Title: WGR domain protein (Fjoh_4733) in Flavobacterium johnsoniae

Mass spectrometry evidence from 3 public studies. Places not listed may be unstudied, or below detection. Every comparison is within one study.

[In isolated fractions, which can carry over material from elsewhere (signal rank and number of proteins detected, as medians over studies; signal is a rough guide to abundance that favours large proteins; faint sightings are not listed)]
- cultured cells, soluble fraction  rank 250 of 2400 (1 study)
- cultured cells, membranes  rank 390 of 1700 (2 studies, 350 to 430)
- cultured cells, outer membrane  rank 460 of 1800 (1 study)